Protein abundance in vehicle-treated human 22Rv1 prostate cancer cells (rows 1–247 of 5951)

22Rv1 is a human prostate cancer cell line derived from a castration-resistant xenograft; it expresses the androgen receptor and its splice variants. These cells were treated with DMSO vehicle alone for 4 hours, then lysed whole and analysed by label-free data-independent mass spectrometry, so the list approximates the ranking of proteins in an untreated culture.

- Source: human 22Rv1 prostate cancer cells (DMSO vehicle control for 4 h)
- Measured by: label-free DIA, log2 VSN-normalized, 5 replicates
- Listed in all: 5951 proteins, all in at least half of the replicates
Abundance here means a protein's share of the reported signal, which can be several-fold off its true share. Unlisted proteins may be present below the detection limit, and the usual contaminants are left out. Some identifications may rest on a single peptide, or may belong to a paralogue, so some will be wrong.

rank,gene_name,protein_id,protein_name,amount (%)
1,H4C1,P62805,Histone H4,3.3
2,ACTG1,P63261,"Actin, cytoplasmic 2",2.1
3,EEF1A1,P68104,Elongation factor 1-alpha 1,1.1
4,H1-5,P16401,Histone H1.5,1.1
5,H2BC12/H2BC12L/H2BC5/…,O60814,Histone H2B type 1-K,1
6,HSP90AB1,P08238,Heat shock protein HSP 90-beta,1
7,H1-4,P10412,Histone H1.4,0.83
8,ATP5F1A,P25705,"ATP synthase F(1) complex subunit alpha, mitochondrial",0.74
9,HNRNPA2B1,P22626,Heterogeneous nuclear ribonucleoproteins A2/B1,0.67
10,HSPE1,P61604,"10 kDa heat shock protein, mitochondrial",0.6
11,GAPDH,P04406,Glyceraldehyde-3-phosphate dehydrogenase,0.58
12,LDHB,P07195,L-lactate dehydrogenase B chain,0.54
13,RPS27A,P62979,Ubiquitin-ribosomal protein eS31 fusion protein,0.54
14,TUBB4B,P68371,Tubulin beta-4B chain,0.53
15,TPI1,P60174,Triosephosphate isomerase,0.53
16,HSPA8,P11142,Heat shock cognate 71 kDa protein,0.51
17,EEF2,P13639,Elongation factor 2,0.49
18,RAN,P62826,GTP-binding nuclear protein Ran,0.45
19,RPS18,P62269,Small ribosomal subunit protein uS13,0.42
20,RPL27A,P46776,Large ribosomal subunit protein uL15,0.42
21,TUBB,P07437,Tubulin beta chain,0.42
22,PRDX6,P30041,Peroxiredoxin-6,0.41
23,PKM,P14618,Pyruvate kinase PKM,0.41
24,HSPD1,P10809,"60 kDa heat shock protein, mitochondrial",0.39
25,ATP5F1B,P06576,"ATP synthase F(1) complex subunit beta, mitochondrial",0.38
26,PDIA3,P30101,Protein disulfide-isomerase A3,0.38
27,CFL1,P23528,Cofilin-1,0.38
28,KRT18,P05783,"Keratin, type I cytoskeletal 18",0.35
29,HSPA9,P38646,"Stress-70 protein, mitochondrial",0.35
30,RACK1,P63244,Small ribosomal subunit protein RACK1,0.32
31,SLC25A5,P05141,ADP/ATP translocase 2,0.32
32,PFN1,P07737,Profilin-1,0.32
33,HNRNPA1,P09651,Heterogeneous nuclear ribonucleoprotein A1,0.31
34,HSP90B1,P14625,Endoplasmin,0.31
35,RPL6,Q02878,Large ribosomal subunit protein eL6,0.3
36,RPS3,P23396,Small ribosomal subunit protein uS3,0.3
37,KRT8,P05787,"Keratin, type II cytoskeletal 8",0.29
38,NME2,P22392,Nucleoside diphosphate kinase B,0.28
39,MDH1,P40925,"Malate dehydrogenase, cytoplasmic",0.28
40,YWHAZ,P63104,14-3-3 protein zeta/delta,0.28
41,MDH2,P40926,"Malate dehydrogenase, mitochondrial",0.27
42,RPSA,P08865,Small ribosomal subunit protein uS2,0.27
43,LDHA,P00338,L-lactate dehydrogenase A chain,0.26
44,CKB,P12277,Creatine kinase B-type,0.26
45,HSPB1,P04792,Heat shock protein beta-1,0.25
46,TMPO,P42166,"Lamina-associated polypeptide 2, isoform alpha",0.25
47,PRDX1,Q06830,Peroxiredoxin-1,0.25
48,PPIA,P62937,Peptidyl-prolyl cis-trans isomerase A,0.24
49,TAGLN2,P37802,Transgelin-2,0.24
50,EIF4A1,P60842,Eukaryotic initiation factor 4A-I,0.24
51,HNRNPC,P07910,Heterogeneous nuclear ribonucleoproteins C1/C2,0.24
52,HNRNPK,P61978,Heterogeneous nuclear ribonucleoprotein K,0.24
53,PPIB,P23284,Peptidyl-prolyl cis-trans isomerase B,0.24
54,DDX39B,Q13838,Spliceosome RNA helicase DDX39B,0.24
55,H2AC20/H2AC18,Q16777,Histone H2A type 2-C,0.23
56,RPS16,P62249,Small ribosomal subunit protein uS9,0.23
57,ANXA5,P08758,Annexin A5,0.23
58,RPL13,P26373,Large ribosomal subunit protein eL13,0.23
59,RPLP2,P05387,Large ribosomal subunit protein P2,0.22
60,TAF15,Q92804,TATA-binding protein-associated factor 2N,0.22
61,ENO1,P06733,Alpha-enolase,0.22
62,NCL,P19338,Nucleolin,0.22
63,PCBP2,Q15366,Poly(rC)-binding protein 2,0.22
64,RPS13,P62277,Small ribosomal subunit protein uS15,0.21
65,CCT8,P50990,T-complex protein 1 subunit theta,0.21
66,H3-7,Q5TEC6,Histone H3-7,0.21
67,CS,O75390,"Citrate synthase, mitochondrial",0.21
68,YWHAB,P31946,14-3-3 protein beta/alpha,0.2
69,HNRNPM,P52272,Heterogeneous nuclear ribonucleoprotein M,0.2
70,HNRNPU,Q00839,Heterogeneous nuclear ribonucleoprotein U,0.2
71,PRDX2,P32119,Peroxiredoxin-2,0.2
72,HSP90AA1,P07900,Heat shock protein HSP 90-alpha,0.2
73,VCP,P55072,Transitional endoplasmic reticulum ATPase,0.19
74,RPL22,P35268,Large ribosomal subunit protein eL22,0.19
75,H2BC20P/H2BC19P,Q6DN03,Putative histone H2B type 2-C,0.19
76,HSPA5,P11021,Endoplasmic reticulum chaperone BiP,0.19
77,NAP1L1,P55209,Nucleosome assembly protein 1-like 1,0.19
78,HSPA1A/HSPA1B,P0DMV8,Heat shock 70 kDa protein 1A,0.19
79,PEBP1,P30086,Phosphatidylethanolamine-binding protein 1,0.19
80,RPS28,P62857,Small ribosomal subunit protein eS28,0.19
81,TRIM28,Q13263,Transcription intermediary factor 1-beta,0.18
82,PHB1,P35232,Prohibitin 1,0.18
83,SNRPD3,P62318,Small nuclear ribonucleoprotein Sm D3,0.18
84,RPL10A,P62906,Large ribosomal subunit protein uL1,0.18
85,RPL14,P50914,Large ribosomal subunit protein eL14,0.18
86,RPS9,P46781,Small ribosomal subunit protein uS4,0.18
87,RPL11,P62913,Large ribosomal subunit protein uL5,0.17
88,RPL17,P18621,Large ribosomal subunit protein uL22,0.17
89,RPS2,P15880,Small ribosomal subunit protein uS5,0.17
90,CCT3,P49368,T-complex protein 1 subunit gamma,0.17
91,RPL27,P61353,Large ribosomal subunit protein eL27,0.17
92,PA2G4,Q9UQ80,Proliferation-associated protein 2G4,0.16
93,STIP1,P31948,Stress-induced-phosphoprotein 1,0.16
94,RPS25,P62851,Small ribosomal subunit protein eS25,0.16
95,VDAC2,P45880,Non-selective voltage-gated ion channel VDAC2,0.16
96,RPS19,P39019,Small ribosomal subunit protein eS19,0.16
97,RPL4,P36578,Large ribosomal subunit protein uL4,0.16
98,TUFM,P49411,"Elongation factor Tu, mitochondrial",0.15
99,CKMT1A,P12532,"Creatine kinase U-type, mitochondrial",0.15
100,YWHAG,P61981,14-3-3 protein gamma,0.15
101,RPL18,Q07020,Large ribosomal subunit protein eL18,0.15
102,H1-2,P16403,Histone H1.2,0.15
103,SET,Q01105,Protein SET,0.14
104,OAT,P04181,"Ornithine aminotransferase, mitochondrial",0.14
105,RPS7,P62081,Small ribosomal subunit protein eS7,0.14
106,GANAB,Q14697,Neutral alpha-glucosidase AB,0.14
107,EEF1G,P26641,Elongation factor 1-gamma,0.14
108,ACTN1,P12814,Alpha-actinin-1,0.14
109,PDIA4,P13667,Protein disulfide-isomerase A4,0.14
110,UBE2N,P61088,Ubiquitin-conjugating enzyme E2 N,0.14
111,RPL29,P47914,Large ribosomal subunit protein eL29,0.14
112,RPS15A,P62244,Small ribosomal subunit protein uS8,0.13
113,ETFB,P38117,Electron transfer flavoprotein subunit beta,0.13
114,RPS10,P46783,Small ribosomal subunit protein eS10,0.13
115,ARF1,P84077,ADP-ribosylation factor 1,0.13
116,HSP90AB2P,Q58FF8,Putative heat shock protein HSP 90-beta 2,0.13
117,TPM3,P06753,Tropomyosin alpha-3 chain,0.13
118,MTHFD1,P11586,"C-1-tetrahydrofolate synthase, cytoplasmic",0.13
119,PDIA6,Q15084,Protein disulfide-isomerase A6,0.13
120,RPL7,P18124,Large ribosomal subunit protein uL30,0.13
121,LMNB1,P20700,Lamin-B1,0.13
122,ERP29,P30040,Endoplasmic reticulum resident protein 29,0.13
123,CCT4,P50991,T-complex protein 1 subunit delta,0.13
124,SHMT2,P34897,"Serine hydroxymethyltransferase, mitochondrial",0.13
125,STMN1,P16949,Stathmin,0.13
126,SUB1,P53999,Activated RNA polymerase II transcriptional coactivator p15,0.13
127,RPS6,P62753,Small ribosomal subunit protein eS6,0.13
128,ALDH3A2,P51648,Aldehyde dehydrogenase family 3 member A2,0.12
129,CALR,P27797,Calreticulin,0.12
130,NPM1,P06748,Nucleophosmin,0.12
131,GLO1,Q04760,Lactoylglutathione lyase,0.12
132,DDX21,Q9NR30,Nucleolar RNA helicase 2,0.12
133,UGDH,O60701,UDP-glucose 6-dehydrogenase,0.12
134,PRDX3,P30048,"Thioredoxin-dependent peroxide reductase, mitochondrial",0.12
135,PHGDH,O43175,D-3-phosphoglycerate dehydrogenase,0.12
136,PGK1,P00558,Phosphoglycerate kinase 1,0.12
137,PGD,P52209,"6-phosphogluconate dehydrogenase, decarboxylating",0.12
138,RANBP1,P43487,Ran-specific GTPase-activating protein,0.12
139,HMGB1,P09429,High mobility group protein B1,0.11
140,PARP1,P09874,Poly [ADP-ribose] polymerase 1,0.11
141,VGF,O15240,Neurosecretory protein VGF,0.11
142,HSP90AB3P,Q58FF7,Putative heat shock protein HSP 90-beta-3,0.11
143,PGAM1,P18669,Phosphoglycerate mutase 1,0.11
144,SYNCRIP,O60506,Heterogeneous nuclear ribonucleoprotein Q,0.11
145,GOT1,P17174,"Aspartate aminotransferase, cytoplasmic",0.11
146,RBBP4,Q09028,Histone-binding protein RBBP4,0.11
147,COX4I1,P13073,"Cytochrome c oxidase subunit 4 isoform 1, mitochondrial",0.11
148,GPI,P06744,Glucose-6-phosphate isomerase,0.11
149,RPL5,P46777,Large ribosomal subunit protein uL18,0.11
150,PABPC1,P11940,Polyadenylate-binding protein 1,0.11
151,YBX1,P67809,Y-box-binding protein 1,0.11
152,HMGB2,P26583,High mobility group protein B2,0.11
153,HNRNPD,Q14103,Heterogeneous nuclear ribonucleoprotein D0,0.11
154,RBMX,P38159,"RNA-binding motif protein, X chromosome",0.11
155,ALDOA,P04075,Fructose-bisphosphate aldolase A,0.11
156,RAB11A,P62491,Ras-related protein Rab-11A,0.11
157,EIF5A,P63241,Eukaryotic translation initiation factor 5A-1,0.11
158,MIF,P14174,Macrophage migration inhibitory factor,0.11
159,RPL15,P61313,Large ribosomal subunit protein eL15,0.11
160,CCT6A,P40227,T-complex protein 1 subunit zeta,0.11
161,KHSRP,Q92945,Far upstream element-binding protein 2,0.1
162,ATP5F1C,P36542,"ATP synthase F(1) complex subunit gamma, mitochondrial",0.1
163,TKT,P29401,Transketolase,0.1
164,RPS14,P62263,Small ribosomal subunit protein uS11,0.1
165,HNRNPH1,P31943,Heterogeneous nuclear ribonucleoprotein H,0.1
166,AHCY,P23526,Adenosylhomocysteinase,0.1
167,RPL7A,P62424,Large ribosomal subunit protein eL8,0.1
168,MACROH2A1,O75367,Core histone macro-H2A.1,0.1
169,TRAP1,Q12931,"Heat shock protein 75 kDa, mitochondrial",0.1
170,PRKCSH,P14314,Glucosidase 2 subunit beta,0.1
171,ATP5PO,P48047,"ATP synthase peripheral stalk subunit OSCP, mitochondrial",0.099
172,PHB2,Q99623,Prohibitin-2,0.099
173,CRYBG3,Q68DQ2,Very large A-kinase anchor protein,0.099
174,LMNA,P02545,Prelamin-A/C,0.099
175,PRMT1,Q99873,Protein arginine N-methyltransferase 1,0.099
176,XRCC6,P12956,X-ray repair cross-complementing protein 6,0.098
177,RAB7A,P51149,Ras-related protein Rab-7a,0.097
178,TUBA1B,P68363,Tubulin alpha-1B chain,0.097
179,EWSR1,Q01844,RNA-binding protein EWS,0.097
180,FH,P07954,"Fumarate hydratase, mitochondrial",0.097
181,NACA,E9PAV3,"Nascent polypeptide-associated complex subunit alpha, muscle-specific form",0.096
182,ZNF444,Q8N0Y2,Zinc finger protein 444,0.095
183,APRT,P07741,Adenine phosphoribosyltransferase,0.094
184,VDAC1,P21796,Non-selective voltage-gated ion channel VDAC1,0.094
185,ELAVL1,Q15717,ELAV-like protein 1,0.093
186,RPS8,P62241,Small ribosomal subunit protein eS8,0.093
187,DHX9,Q08211,ATP-dependent RNA helicase A,0.093
188,RPL23A,P62750,Large ribosomal subunit protein uL23,0.093
189,RUVBL2,Q9Y230,RuvB-like 2,0.092
190,TALDO1,P37837,Transaldolase,0.091
191,HNRNPDL,O14979,Heterogeneous nuclear ribonucleoprotein D-like,0.091
192,RPL13A,P40429,Large ribosomal subunit protein uL13,0.088
193,RUVBL1,Q9Y265,RuvB-like 1,0.086
194,CCT7,Q99832,T-complex protein 1 subunit eta,0.086
195,PDAP1,Q13442,28 kDa heat- and acid-stable phosphoprotein,0.086
196,DDOST,P39656,Dolichyl-diphosphooligosaccharide--protein glycosyltransferase 48 kDa subunit,0.085
197,ITGAE,P38570,Integrin alpha-E,0.085
198,NME1,P15531,Nucleoside diphosphate kinase A,0.084
199,ARHGDIA,P52565,Rho GDP-dissociation inhibitor 1,0.084
200,LRRC59,Q96AG4,Leucine-rich repeat-containing protein 59,0.084
201,TCP1,P17987,T-complex protein 1 subunit alpha,0.084
202,ILF2,Q12905,Interleukin enhancer-binding factor 2,0.083
203,CANX,P27824,Calnexin,0.083
204,IDH1,O75874,Isocitrate dehydrogenase [NADP] cytoplasmic,0.083
205,EEF1B2,P24534,Elongation factor 1-beta,0.083
206,PRKDC,P78527,DNA-dependent protein kinase catalytic subunit,0.083
207,SFN,P31947,14-3-3 protein sigma,0.083
208,ACTB,P60709,"Actin, cytoplasmic 1",0.082
209,ATP5PD,O75947,"ATP synthase peripheral stalk subunit d, mitochondrial",0.082
210,RPL18A,Q02543,Large ribosomal subunit protein eL20,0.081
211,DDX5,P17844,Probable ATP-dependent RNA helicase DDX5,0.08
212,RAB1B,Q9H0U4,Ras-related protein Rab-1B,0.08
213,PPA1,Q15181,Inorganic pyrophosphatase,0.08
214,RPLP0,P05388,Large ribosomal subunit protein uL10,0.08
215,ST13,P50502,Hsc70-interacting protein,0.079
216,MGST2,Q99735,Microsomal glutathione S-transferase 2,0.079
217,GOT2,P00505,"Aspartate aminotransferase, mitochondrial",0.078
218,AK2,P54819,"Adenylate kinase 2, mitochondrial",0.078
219,NARS1,O43776,"Asparagine--tRNA ligase, cytoplasmic",0.078
220,SRSF9,Q13242,Serine/arginine-rich splicing factor 9,0.077
221,SND1,Q7KZF4,Staphylococcal nuclease domain-containing protein 1,0.077
222,VARS1,P26640,Valine--tRNA ligase,0.077
223,SRRM2,Q9UQ35,Serine/arginine repetitive matrix protein 2,0.077
224,MYH9,P35579,Myosin-9,0.077
225,IARS1,P41252,"Isoleucine--tRNA ligase, cytoplasmic",0.076
226,EIF4A3,P38919,Eukaryotic initiation factor 4A-III,0.076
227,P4HB,P07237,Protein disulfide-isomerase,0.076
228,RPS20,P60866,Small ribosomal subunit protein uS10,0.076
229,EPRS1,P07814,Bifunctional glutamate/proline--tRNA ligase,0.076
230,GSR,P00390,"Glutathione reductase, mitochondrial",0.076
231,FASN,P49327,Fatty acid synthase,0.076
232,CCT2,P78371,T-complex protein 1 subunit beta,0.075
233,UBE2K,P61086,Ubiquitin-conjugating enzyme E2 K,0.075
234,CNDP2,Q96KP4,Cytosolic non-specific dipeptidase,0.074
235,SRSF2,Q01130,Serine/arginine-rich splicing factor 2,0.074
236,C1QBP,Q07021,"Complement component 1 Q subcomponent-binding protein, mitochondrial",0.074
237,GARS1,P41250,Glycine--tRNA ligase,0.073
238,ILF3,Q12906,Interleukin enhancer-binding factor 3,0.073
239,TBCA,O75347,Tubulin-specific chaperone A,0.073
240,CAND1,Q86VP6,Cullin-associated NEDD8-dissociated protein 1,0.072
241,SUMO2,P61956,Small ubiquitin-related modifier 2,0.072
242,UBE2V1,Q13404,Ubiquitin-conjugating enzyme E2 variant 1,0.072
243,HADHB,P55084,"Trifunctional enzyme subunit beta, mitochondrial",0.072
244,CYCS,P99999,Cytochrome c,0.071
245,PPP2R1A,P30153,Serine/threonine-protein phosphatase 2A 65 kDa regulatory subunit A alpha isoform,0.071
246,ACTN4,O43707,Alpha-actinin-4,0.071
247,FKBP4,Q02790,Peptidyl-prolyl cis-trans isomerase FKBP4,0.071

Histones, cytoplasmic actin, translation elongation factors, chaperones such as HSP90 and HSC70, and glycolytic enzymes like GAPDH, triosephosphate isomerase and pyruvate kinase lead the list, as expected for a whole-cell lysate of a fast-growing line. Keratins 8 and 18 rank high, in keeping with the luminal epithelial character of prostate cancer cells.